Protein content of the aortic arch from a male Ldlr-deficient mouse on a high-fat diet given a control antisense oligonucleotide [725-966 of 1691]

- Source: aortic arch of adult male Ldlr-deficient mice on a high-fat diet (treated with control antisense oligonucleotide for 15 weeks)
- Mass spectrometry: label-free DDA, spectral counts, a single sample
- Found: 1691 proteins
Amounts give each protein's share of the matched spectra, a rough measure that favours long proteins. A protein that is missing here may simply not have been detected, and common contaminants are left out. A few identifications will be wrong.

H1-0: 350 ppm; Tpr: 350 ppm; Pak2: 350 ppm; Hook3: 350 ppm; C8a: 350 ppm; Eml2: 350 ppm; Prkcsh: 350 ppm; Ruvbl1: 350 ppm; Eif4g2: 350 ppm; Kpnb1: 350 ppm; Nucb2: 350 ppm; Lama4: 350 ppm; Golga3: 350 ppm; Hspa4l: 350 ppm; Tjp1: 350 ppm; Npepps: 350 ppm.
Ptpn11: 350 ppm; Snx12: 350 ppm; Khsrp: 350 ppm; Phb1: 350 ppm; Arpc3: 300 ppm; Myl12b: 300 ppm; B2m: 300 ppm; Cox5a: 300 ppm; Ube2l3: 300 ppm; Fkbp1a: 300 ppm; Cfp: 300 ppm; Ostf1: 300 ppm; Rpl17: 300 ppm; Mtap: 300 ppm; Ube2v1: 300 ppm; Dusp3: 300 ppm.
Myl12a: 300 ppm; Pdcd10: 300 ppm; Surf4: 300 ppm; Pura: 300 ppm; Pa2g4: 300 ppm; Hdgf: 300 ppm; Acp5: 300 ppm; Erlin2: 300 ppm; Sgpl1: 300 ppm; Rab14: 300 ppm; RTRAF: 300 ppm; Cbx3: 300 ppm; Comt: 300 ppm; Cd200: 300 ppm; Sec22b: 300 ppm; Gstm5: 300 ppm.
Hnrnpf: 300 ppm; Rab5b: 300 ppm; Ikbip: 300 ppm; Tubb6: 300 ppm; Hnrnpa1: 300 ppm; Tpm3-rs7: 300 ppm; Iars2: 300 ppm; Epn2: 300 ppm; Rpl12: 300 ppm; Eci1: 300 ppm; Psma2: 300 ppm; Ncstn: 300 ppm; Col1a2: 300 ppm; Ctnnb1: 300 ppm; Hp1bp3: 300 ppm; Itih2: 300 ppm.
Otub1: 300 ppm; Q8C3W1 (Uncharacterized protein C1orf198 homolog): 300 ppm; Twf1: 300 ppm; Etfdh: 300 ppm; Tor1aip1: 300 ppm; Lrrc59: 300 ppm; Kars1: 300 ppm; Sugt1: 300 ppm; Hmgn5: 300 ppm; Psmd13: 300 ppm; Palm: 300 ppm; Itsn1: 300 ppm; Ddx39b: 300 ppm; Rab18: 300 ppm; Wars1: 300 ppm; Fech: 300 ppm.
Gnao1: 300 ppm; Dnajc3: 300 ppm; Glrx3: 300 ppm; Dnajb4: 300 ppm; Psmd12: 300 ppm; Lman2: 300 ppm; Ranbp2: 300 ppm; Nit2: 300 ppm; Psma1: 300 ppm; Ap3b1: 300 ppm; Cfl2: 300 ppm; App: 300 ppm; Psmc5: 300 ppm; Sfxn1: 300 ppm; Gls: 300 ppm; Myo1e: 300 ppm.
Flot1: 300 ppm; Mgll: 300 ppm; Copb2: 300 ppm; Dhx9: 300 ppm; Cops4: 300 ppm; Vwf: 300 ppm; Plekho2: 300 ppm; Atp6v1h: 300 ppm; Slc25a24: 300 ppm; Gnaq: 300 ppm; F2: 300 ppm; Itga5: 300 ppm; Anxa8: 300 ppm; Plxnb2: 300 ppm; Gnas: 300 ppm; Septin8: 300 ppm.
Ptpa: 300 ppm; Ddx17: 300 ppm; Colec12: 300 ppm; Rnpep: 300 ppm; Fyco1: 300 ppm; Mical1: 300 ppm; Atp5f1c: 300 ppm; Nsf: 300 ppm; Rock1: 300 ppm; Appl1: 300 ppm; Acads: 300 ppm; Uap1l1: 300 ppm; Limch1: 300 ppm; Hars1: 300 ppm; Ecm1: 300 ppm; Hp: 300 ppm.
Gart: 300 ppm; FAM120A: 300 ppm; Srsf1: 300 ppm; Mprip: 300 ppm; Sec13: 260 ppm; Acadsb: 260 ppm; Phpt1: 260 ppm; Efhd2: 260 ppm; Arpc5l: 260 ppm; Rps17: 260 ppm; Rpl15: 260 ppm; Slc25a11: 260 ppm; Eif2s2: 260 ppm; Ndufb10: 260 ppm; Blvrb: 260 ppm; Paics: 260 ppm.
Psma7: 260 ppm; Kif13b: 260 ppm; Vapb: 260 ppm; Suclg1: 260 ppm; Ctsz: 260 ppm; Twf2: 260 ppm; U5LP42 (Anti-H5N1 hemagglutinin monoclonal anitbody H5M9 heavy chain): 260 ppm; Aimp2: 260 ppm; S100a6: 260 ppm; Cox5b: 260 ppm; Rpl23: 260 ppm; Idh3g: 260 ppm; Prdx4: 260 ppm; Cisd1: 260 ppm; Rps5: 260 ppm; Septin5: 260 ppm.
Chmp4b: 260 ppm; Ifitm3: 260 ppm; Pcyox1: 260 ppm; Stk24: 260 ppm; Sfpq: 260 ppm; Blmh: 260 ppm; Pdxk: 260 ppm; Trip10: 260 ppm; Tmx3: 260 ppm; Acbd3: 260 ppm; Pea15: 260 ppm; Faf2: 260 ppm; Fkbp4: 260 ppm; Slc25a3: 260 ppm; Cst3: 260 ppm; Ptprc: 260 ppm.
Mb: 260 ppm; Rbm3: 260 ppm; Rpl21: 260 ppm; Ltbp2: 260 ppm; Hnrnpd: 260 ppm; Ppic: 260 ppm; S100a10: 260 ppm; Psmb2: 260 ppm; Psmb3: 260 ppm; Cuta: 260 ppm; Lamtor1: 260 ppm; Npnt: 260 ppm; Upf1: 260 ppm; Arl6ip5: 260 ppm; Spag9: 260 ppm; Sgcb: 260 ppm.
Stim1: 260 ppm; Pdlim4: 260 ppm; Arpc4: 260 ppm; Stom: 260 ppm; Hcls1: 260 ppm; Crkl: 260 ppm; Stt3a: 260 ppm; Adss2: 260 ppm; Eps15: 260 ppm; Mmp2: 260 ppm; Atxn10: 260 ppm; Ide: 260 ppm; Tcirg1: 260 ppm; Eif3i: 260 ppm; Sorbs3: 260 ppm; Farsb: 260 ppm.
Eci2: 260 ppm; Plaa: 260 ppm; Gusb: 260 ppm; Nid1: 260 ppm; Rcn1: 260 ppm; Acaca: 260 ppm; Impa1: 260 ppm; Arhgef2: 260 ppm; Serbp1: 260 ppm; Ppid: 260 ppm; Pgls: 260 ppm; Mccc1: 260 ppm; Aspn: 260 ppm; Dpp3: 260 ppm; Mthfd1: 260 ppm; Cyrib: 260 ppm.
Snx4: 260 ppm; Clybl: 260 ppm; Afg3l2: 260 ppm; Thop1: 260 ppm; Eif2a: 260 ppm; Mtdh: 260 ppm; Eif2s1: 260 ppm; Rps9: 260 ppm; Ppp2r2a: 260 ppm; Xpnpep1: 260 ppm; Eif3c: 260 ppm; Itga7: 260 ppm; Fbn1: 260 ppm; Ugdh: 260 ppm; Capn1: 260 ppm; Got1: 260 ppm.
Rab10: 260 ppm; Cad: 260 ppm.